## Solute carrier family 12, member 6 (Slc12a6), Rattus norvegicus

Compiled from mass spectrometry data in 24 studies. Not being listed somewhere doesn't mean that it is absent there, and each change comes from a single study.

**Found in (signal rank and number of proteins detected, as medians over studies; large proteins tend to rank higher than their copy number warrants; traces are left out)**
- glomerulus | rank 1700 of 6200 (1 study)
- frontal cortex | rank 2000 of 6700 (1 study)
- hippocampus | rank 2300 of 8000 (3 studies, 2200 to 4400)
- kidney tubules | rank 2300 of 5900 (1 study)
- cochlea | rank 1400 of 2000 (1 study)
- cerebral cortex | rank 2100 of 3900 (1 study)
- kidney | rank 3300 of 7600 (2 studies, 2500 to 4000)
- NR8383 cells | rank 3200 of 6000 (1 study)
- brain | rank 2600 of 3900 (3 studies, 2200 to 4400)
- R28 cells | rank 2800 of 4200 (1 study)
- spinal cord | rank 3800 of 6700 (2 studies, 3400 to 4300)
- neurointermediate lobe of pituitary | rank 4200 of 7400 (2 studies, 4000 to 4300)
- nucleus accumbens | rank 3900 of 5900 (2 studies, 3100 to 4700)
- cultured neuronal cells | rank 4200 of 6300 (1 study)
- bone marrow mesenchymal stromal cells | rank 4900 of 7300 (1 study)

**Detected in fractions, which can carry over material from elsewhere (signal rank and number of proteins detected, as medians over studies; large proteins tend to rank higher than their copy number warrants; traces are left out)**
- cortical neurons, cell surface | rank 55 of 830 (1 study)
- frontal cortex, synaptosomes | rank 1400 of 6700 (1 study)

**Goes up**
- right cerebral cortex of adult rats | MCAO with 1 day reperfusion vs sham | 2.3x (n=4)
- right cerebral cortex of adult rats | MCAO with 7 days reperfusion vs sham | 1.7x (n=4)

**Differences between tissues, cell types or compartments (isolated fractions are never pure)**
- Rattus norvegicus brain | synaptic vesicle fraction vs synaptosome fraction | 5.2x lower (n=3)

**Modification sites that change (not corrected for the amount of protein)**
- S1029 phosphorylation (G3V6N7): differentiated rat L6 myotubes | thapsigargin vs untreated | 2.3x higher (n=4)
- S1032 phosphorylation (G3V6N7): differentiated rat L6 myotubes | thapsigargin vs untreated | 1.7x higher (n=4)